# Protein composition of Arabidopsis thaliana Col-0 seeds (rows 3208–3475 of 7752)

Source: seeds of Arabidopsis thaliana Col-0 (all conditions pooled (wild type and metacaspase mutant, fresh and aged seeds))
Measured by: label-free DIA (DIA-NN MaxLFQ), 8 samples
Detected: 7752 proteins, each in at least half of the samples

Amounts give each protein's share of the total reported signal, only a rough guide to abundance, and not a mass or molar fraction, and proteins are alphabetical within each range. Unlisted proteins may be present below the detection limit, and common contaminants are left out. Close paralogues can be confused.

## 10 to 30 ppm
Gene	Protein id	Description
ACR12	Q9LZ23	ACT domain-containing protein ACR12
ACX1.2	Q9ZQP2	Putative peroxisomal acyl-coenzyme A oxidase 1.2
ADNT1	O04619	Mitochondrial adenine nucleotide transporter ADNT1
ADT2	Q9SSE7	Arogenate dehydratase/prephenate dehydratase 2, chloroplastic
AHA9	Q42556	ATPase 9, plasma membrane-type
AHL14	A1L4X7	AT-hook motif nuclear-localized protein 14
AHL15	Q9M2S3	AT-hook motif nuclear-localized protein 15
AHL25	Q6DBQ1	AT-hook motif nuclear-localized protein 25
ALF4	Q84VX3	Aberrant root formation protein 4
AMI1	Q9FR37	Amidase 1
APP2	Q8RY11	Aminopeptidase P2
ARC6	Q9FIG9	Protein ACCUMULATION AND REPLICATION OF CHLOROPLASTS 6, chloroplastic
ARFB1C	Q9M9N1	ADP-ribosylation factor
ARID4	F4I2F0	ARID/BRIGHT DNA-binding domain-containing protein
ASN3	Q9LFU1	Asparagine synthetase [glutamine-hydrolyzing] 3
At1g06760	P26568	Histone H1.1
At1g10850	Q940B9	Leucine-rich repeat protein kinase family protein
At1g11820	O65399	Glucan endo-1,3-beta-glucosidase 1
At1g15480	Q9XI21	Pentatricopeptide repeat-containing protein At1g15480, mitochondrial
At1g33810	Q8L9M8	Zinc finger/BTB domain protein
At1g56000	Q8VYV2	AT1G56000 protein
At1g63290	Q9C8T3	Ribulose-phosphate 3-epimerase
At1g64680	A0A1P8AS55	Beta-carotene isomerase D27
At1g65900	Q94A98	At1g65900/F12P19_7
At1g66070	Q9C8D8	Eukaryotic translation initiation factor 3 subunit J
At1g73650	A8MQG9	3-oxo-5-alpha-steroid 4-dehydrogenase (DUF1295)
At1g76020	A0A1P8AMI0	Thioredoxin superfamily protein
At1g78830	Q9ZVA2	EP1-like glycoprotein 2
At2g18340	Q9ZPW6	Late embryogenesis abundant domain-containing protein / LEA domain-containing protein
At2g20280	Q9SK74	Zinc finger CCCH domain-containing protein 21
At2g20940	Q9SKR7	At2g20940
At2g21260	Q9SJV1	At2g21260
At2g23930	O82221	Probable small nuclear ribonucleoprotein G
At2g34580	Q8S8R9	At2g34585
At2g35920	F4ILR7	DExH-box ATP-dependent RNA helicase DExH1
At2g37690	Q84TI2	phosphoribosylaminoimidazole carboxylase
At2g44260	O64861	DUF946 family protein (DUF946)
At2g44525	Q8RUX8	NADH dehydrogenase [ubiquinone] 1 alpha subcomplex assembly factor 3
At3g03980	Q9SQR4	NADPH-dependent aldehyde reductase-like protein, chloroplastic
At3g05230	Q9MA96	Signal peptidase complex subunit 3A
At3g06530	Q9C8Z4	Uncharacterized protein At3g06530
At3g08610	Q9C9Z5	NADH dehydrogenase [ubiquinone] 1 alpha subcomplex subunit 1
At3g08780	Q2V3X5	AT3G08780 protein
At3g10250	Q940M5	AT3G10250 protein
At3g17130	Q9LSN4	Plant invertase/pectin methylesterase inhibitor superfamily protein
At3g18430	Q9LS47	Calcineurin b subunit (Protein phosphatase 2b regulatory subunit)-like protein
At3g23180	Q9LTD0	HR-like lesion-inducing protein
At3g25160	Q5PNU5	At3g25160
At3g27200	Q8VY59	At3g27200
At3g28670	A0A1I9LSL4	Oxidoreductase, zinc-binding dehydrogenase family protein
At3g52390	F4J6X3	TatD related DNase
At3g53560	Q8L606	Tetratricopeptide repeat (TPR)-like superfamily protein
At3g53650	Q9LFF6	Histone H2B.8
At4g19150	Q8GX17	Ankyrin repeat family protein
At4g19880	F4JU03	Glutathione S-transferase family protein
At4g23620	Q9SUR4	Ribosomal protein L25/Gln-tRNA synthetase, anti-codon-binding domain-containing protein
At4g26550	Q2HIG7	Vesicle transport protein
At4g26790	Q8VY93	GDSL esterase/lipase At4g26790
At4g29590	Q9SU88	S-adenosyl-L-methionine-dependent methyltransferases superfamily protein
At4g31810	Q8RXN4	Small ribosomal subunit protein mS47
At4g32050	Q5E911	At4g32050
At4g33740	Q67YL8	Myb-like protein X
At4g33760	F4JJT9	Aspartate--tRNA ligase, chloroplastic/mitochondrial
At4g39150	Q9T024	AT4g39150/T22F8_50
At5g10950	Q9LEU5	Tudor/PWWP/MBT superfamily protein
At5g12940	Q9LXU5	Leucine-rich repeat (LRR) family protein
At5g19050	Q94IU8	Alpha/beta-Hydrolases superfamily protein
At5g19485	Q1G3F7	Translation initiation factor eIF2B subunit gamma
At5g23575	Q8VZJ5	AT5g08500/MAH20_6
At5g37475	Q8GRX2	Eukaryotic translation initiation factor 3 subunit J
At5g39570	Q9FKA5	Uncharacterized protein At5g39570
At5g53330	Q8LG11	Proline-rich cell wall protein-like
At5g63440	Q8GWQ6	UPF0235 protein At5g63440
At5g64500	Q9FLG8	Probable sphingolipid transporter spinster homolog 2
At5g66150	Q9FKW9	Probable alpha-mannosidase At5g66150
At5g66720	Q9LVQ8	Probable protein phosphatase 2C 80
At5g67290	Q9FN21	FAD-dependent oxidoreductase family protein
ATEH2	A0A1P8APZ6	Calcium-binding EF hand family protein
ATG18A	Q93VB2	Autophagy-related protein 18a
AXR1	P42744	NEDD8-activating enzyme E1 regulatory subunit AXR1
B4	Q9SA26	F3O9.7 protein
BAM1	Q9LIR6	Beta-amylase 1, chloroplastic
BGAL11	Q9SCV1	Beta-galactosidase 11
BGLU12	Q9FH03	Beta-glucosidase 12
BLP1	Q8VZ68	Is a member of the PF|00364 Biotin-requiring enzymes family
BRR2C	Q9FNQ1	DExH-box ATP-dependent RNA helicase DExH14
BSK8	Q9FHD7	Serine/threonine-protein kinase BSK8
BSL3	Q9SHS7	Serine/threonine-protein phosphatase BSL3
CALS9	Q9SFU6	Callose synthase 9
CAX3	Q93Z81	Vacuolar cation/proton exchanger 3
CDKA-1	P24100	Cyclin-dependent kinase A-1
CEP1	Q9FGR9	KDEL-tailed cysteine endopeptidase CEP1
CGLD11	Q94AU3	Expressed protein
CGR2	Q9M2Y6	Probable pectin methylesterase CGR2
CHR11	Q8RWY3	ISWI chromatin-remodeling complex ATPase CHR11
CID7	O64843	Polyadenylate-binding protein-interacting protein 7
CML13	Q94AZ4	Probable calcium-binding protein CML13
CML49	Q8W4L0	Probable calcium-binding protein CML49
COAE	Q9ZQH0	Dephospho-CoA kinase
COG1	Q9FFF3	Conserved oligomeric Golgi complex subunit 1
COG2	F4JRR1	Conserved oligomeric Golgi complex subunit 2
COG6	Q6NMI3	Conserved oligomeric Golgi complex subunit 6
CSI1	F4IIM1	Protein CELLULOSE SYNTHASE INTERACTIVE 1
CSN5A	Q8LAZ7	COP9 signalosome complex subunit 5a
CSN7	Q94JU3	COP9 signalosome complex subunit 7
CTN	F4I2J8	Splicing factor Cactin
CUTA	P93009	Protein CutA, chloroplastic
CYB561A	Q8L856	Transmembrane ascorbate ferrireductase 1
CYP18-1	Q9LPC7	Peptidyl-prolyl cis-trans isomerase CYP18-1
CYP23	Q8LDR3	Peptidyl-prolyl cis-trans isomerase CYP23
CYP714A1	Q93Z79	Cytochrome P450 714A1
CYP71B28	Q9SAE3	Cytochrome P450 71B28
CYP81D8	Q9SZT7	Cytochrome P450, family 81, subfamily D, polypeptide 8
DCAF1	Q9M086	DDB1- and CUL4-associated factor homolog 1
DCP5	Q9C658	Protein decapping 5
DEK1	Q9SMM8	DEK domain-containing chromatin-associated protein 1
DGR2	Q94F20	Protein DUF642 L-GALACTONO-1,4-LACTONE-RESPONSIVE GENE 2
DHNAT1	Q9SX65	1,4-dihydroxy-2-naphthoyl-CoA thioesterase 1
DJA6	Q9SJZ7	Chaperone protein dnaJ A6, chloroplastic
DRP2A	Q9SE83	Dynamin-2A
DRP3B	Q8LFT2	Dynamin-related protein 3B
EBP2	Q9LUJ5	Probable rRNA-processing protein EBP2 homolog
EIF4E1	O23252	Eukaryotic translation initiation factor 4E-1
EMB140	F4JQ75	EMBRYO DEFECTIVE 140
ENGD-2	F4I3J0	Obg-like ATPase 1
EP3	Q9M2U5	Endochitinase EP3
ERABP1	P33487	Auxin-binding protein 1
ETFB	Q9LSW8	Electron transfer flavoprotein subunit beta, mitochondrial
EXO	Q9ZPE7	Protein EXORDIUM
EXO70B1	Q9FGH9	Exocyst complex component EXO70B1
EXO84B	Q9LTB0	Exocyst complex component EXO84B
F14P13.19	Q9SS33	AT3g10210/F14P13_19
F19K23.16	O04588	At1g62225
F24G24.80	Q9SV93	AT4g10280/F24G24_80
FEN1	O65251	Flap endonuclease 1
FER1	Q39101	Ferritin-1, chloroplastic
FHA2	Q9SFV2	FHA domain-containing protein FHA2
FSD3	Q9FMX0	Superoxide dismutase [Fe] 3, chloroplastic
GAMMACAL1	Q9FMV1	Gamma carbonic anhydrase-like 1, mitochondrial
GATB	Q9FV81	Glutamyl-tRNA(Gln) amidotransferase subunit B, chloroplastic/mitochondrial
GEM	Q8S8F8	GLABRA2 expression modulator
GHR1	C0LGQ9	LRR receptor-like serine/threonine-protein kinase GHR1
GOS12	O22151	Golgi SNAP receptor complex member 1-2
GTE4	Q9LNC4	Transcription factor GTE4
H2B	O23629	Histone H2B.6
HAG3	Q93ZR1	Elongator complex protein 3
HAL3A	Q9SWE5	Phosphopantothenoylcysteine decarboxylase
HCF244	O65502	Protein HIGH CHLOROPHYLL FLUORESCENCE PHENOTYPE 244, chloroplastic
HIPL2	Q94F08	HIPL2 protein
IMPA6	Q9FWY7	Importin subunit alpha-6
IMPA9	F4KF65	Importin subunit alpha-9
ISTL1	Q9XIC8	F23M19.10
JAL20	O80998	Jacalin-related lectin 20
KEG	Q9FY48	E3 ubiquitin-protein ligase KEG
KINB2	Q9SCY5	SNF1-related protein kinase regulatory subunit beta-2
KRATOS	A0A1I9LMI7	Transmembrane protein
KU70	Q9FQ08	ATP-dependent DNA helicase 2 subunit KU70
LOLITA	Q9XI32	Coatomer subunit zeta
LSF1	F4J117	Phosphoglucan phosphatase LSF1, chloroplastic
LTP6	Q9LDB4	Non-specific lipid-transfer protein 6
MDC12.19	Q6GKV1	Protein GET4
MLP423	Q93VR4	MLP-like protein 423
MNS1	Q9C512	Mannosyl-oligosaccharide 1,2-alpha-mannosidase MNS1
MORF8	Q9LKA5	Multiple organellar RNA editing factor 8, chloroplastic/mitochondrial
MOS1	Q9SB63	Protein MODIFIER OF SNC1 1
MRO11.11	Q9FF95	At5g23850
MRS2-8	P0CZ22	Putative inactive magnesium transporter MRS2-8
MTERF30	O80703	At1g61980
MTI20.21	A0A1P8BA81	26S proteasome regulatory subunit
MTN1	Q9T0I8	5'-methylthioadenosine nucleosidase
MWF20.9	Q94AE4	AT5g43400/MWF20_9
NAC052	Q9SQY0	NAC domain containing protein 52
NADP-ME2	Q9LYG3	NADP-dependent malic enzyme 2
NDB1	Q1JPL4	External alternative NAD(P)H-ubiquinone oxidoreductase B1, mitochondrial
NEF1	A0A1P8BD81	No exine formation 1
NFS2	Q93WX6	Cysteine desulfurase 1, chloroplastic
NHL1	Q9SRN0	NDR1/HIN1-like protein 1
NHL39	Q9M386	Late embryogenesis abundant (LEA) hydroxyproline-rich glycoprotein family
NPF8.2	Q9LFB8	Protein NRT1/ PTR FAMILY 8.2
NRPB10	Q8LFJ6	DNA-directed RNA polymerases II, IV and V subunit 10
NUP50A	Q9C829	Nuclear pore complex protein NUP50A
OFUT15	F4HYR4	O-fucosyltransferase 15
OMTF3	Q9M266	S-adenosyl-L-methionine-dependent methyltransferases superfamily protein
OPR1	Q8LAH7	12-oxophytodienoate reductase 1
ORG4	Q8VY85	OBP3-responsive protein 4 (ORG4)
PAL4	Q9SS45	Phenylalanine ammonia-lyase 4
PDF1A	Q9FV53	Peptide deformylase 1A, chloroplastic/mitochondrial
PDF2.3	Q9ZUL7	Defensin-like protein 1
PEP	Q9SZH4	RNA-binding KH domain-containing protein PEPPER
PER3	O23044	Peroxidase 3
petD	P56774	Cytochrome b6-f complex subunit 4
PFK5	Q8VYN6	ATP-dependent 6-phosphofructokinase 5, chloroplastic
PGM1	O04499	2,3-bisphosphoglycerate-independent phosphoglycerate mutase 1
PGRL1B	Q8GYC7	PGR5-like protein 1B, chloroplastic
PHT2-1	Q38954	Inorganic phosphate transporter 2-1, chloroplastic
PIRL9	Q8VYG9	Plant intracellular Ras-group-related LRR protein 9
PK3	O04265	non-specific serine/threonine protein kinase
PKP3	Q93Z53	Plastidial pyruvate kinase 3, chloroplastic
PME18	Q1JPL7	Pectinesterase/pectinesterase inhibitor 18
PME59	Q9FHN5	Probable pectinesterase/pectinesterase inhibitor 59
PMP22	Q9ZS51	Peroxisomal membrane protein PMP22
POT7	Q9FY75	Potassium transporter 7
PSAE1	Q9S831	Photosystem I reaction center subunit IV A, chloroplastic
psbH	P56780	Photosystem II reaction center protein H
PSD3	A4GNA8	Phosphatidylserine decarboxylase proenzyme 3
PSRP5	Q9LER7	Large ribosomal subunit protein cL37
PUX4	Q8RWU7	Plant UBX domain-containing protein 4
PUX7	Q94JZ8	Plant UBX domain-containing protein 7
PUX8	F4JPR7	Plant UBX domain-containing protein 8
PXN	O04200	Peroxisomal nicotinamide adenine dinucleotide carrier
RABA4B	Q9SMQ6	Ras-related protein RABA4b
RABG3C	Q9LW76	Ras-related protein RABG3c
RAD23A	Q84L32	Probable ubiquitin receptor RAD23a
RALFL34	Q9FHA6	Protein RALF-like 34
RANBP1C	P92985	Ran-binding protein 1 homolog c
RBG6	Q9FZ84	Small ribosomal subunit protein mS86
REP	Q8LLD4	Rab escort protein 1
RGLG4	Q9SAL0	E3 ubiquitin-protein ligase RGLG4
RING1A	Q9FKW0	Putative E3 ubiquitin-protein ligase RING1a
RIQ2	Q94F10	Transmembrane protein, putative (DUF1118)
RPL13D	Q9FF90	Large ribosomal subunit protein eL13x
rpl20	P56794	Large ribosomal subunit protein bL20c
rpl22	P56795	Large ribosomal subunit protein uL22c
RPL34C	Q9LJW6	Large ribosomal subunit protein eL34x
rps12-A	P62126	Small ribosomal subunit protein uS12cz/uS12cy
RPS16-1	O65686	Small ribosomal subunit protein bS16cy
SBT1.3	Q9FLI4	Subtilisin-like protease SBT1.3
SCPL34	Q0WPR4	Serine carboxypeptidase-like 34
SEC24C	Q9M081	Protein transport protein SEC24 C
SHL	Q9FEN9	Chromatin remodeling protein SHL
SMT3	Q94JS4	24-methylenesterol C-methyltransferase 3
SPT16	O82491	FACT complex subunit SPT16
SR30	Q9XFR5	Serine/arginine-rich splicing factor SR30
SS1	Q9FNF2	Starch synthase 1, chloroplastic/amyloplastic
SSL4	Q9SD07	Protein STRICTOSIDINE SYNTHASE-LIKE 4
SSL7	Q9SD04	Protein STRICTOSIDINE SYNTHASE-LIKE 7
SUR1	Q9SIV0	S-alkyl-thiohydroximate lyase SUR1
TBL38	Q8VY22	Protein trichome birefringence-like 38
TDX	Q8VWG7	TPR repeat-containing thioredoxin TDX
TGG2	Q9C5C2	Myrosinase 2
TIC56	Q7Y1W1	Protein TIC 56, chloroplastic
TIM8	Q9XGY4	Mitochondrial import inner membrane translocase subunit TIM8
TML	Q9FKM4	At5g57460
TOM2AH1	Q9SVU4	Tetraspanin-20
TOPP8	O82734	Serine/threonine-protein phosphatase PP1 isozyme 8
TRAPPC12	O65669	Tetratricopeptide repeat (TPR)-like superfamily protein
TSA1	Q42529	Tryptophan synthase alpha chain, chloroplastic
TZF4	Q9ZWA1	Zinc finger CCCH domain-containing protein 2
U2AF65A	O23212	Splicing factor U2af large subunit A
UEV1D	Q9SVD7	Ubiquitin-conjugating enzyme E2 variant 1D
UGT71B7	Q9LSY5	UDP-glycosyltransferase 71B7
UGT74B1	O48676	UDP-glycosyltransferase 74B1
UGT76E11	Q9SNB1	UDP-glycosyltransferase 76E11
UGT76E12	Q94AB5	Flavonol 3-O-glucosyltransferase UGT76E12
UKL3	Q8VYB2	Uridine kinase-like protein 3
VPS11	Q9SJ40	Vacuolar protein-sorting-associated protein 11 homolog
VPS28-2	Q9S9T7	Vacuolar protein sorting-associated protein 28 homolog 2
VPS32.2	Q9SZE4	Vacuolar protein sorting-associated protein 32 homolog 2
VPS45	O49048	Vacuolar protein sorting-associated protein 45 homolog
VPS52	Q94KD3	Vacuolar protein sorting-associated protein 52 A
VSP1	O49195	Vegetative storage protein 1
VSR2	O22925	Vacuolar-sorting receptor 2
WDR5A	Q9M2Z2	COMPASS-like H3K4 histone methylase component WDR5A
WRKY32	P59583	Probable WRKY transcription factor 32
XERO2	P42758	Dehydrin Xero 2
XXT2	O22775	Xyloglucan 6-xylosyltransferase 2
YLS8	Q9FE62	Thioredoxin-like protein YLS8
ZHD9	Q9LHF0	Zinc-finger homeodomain protein 9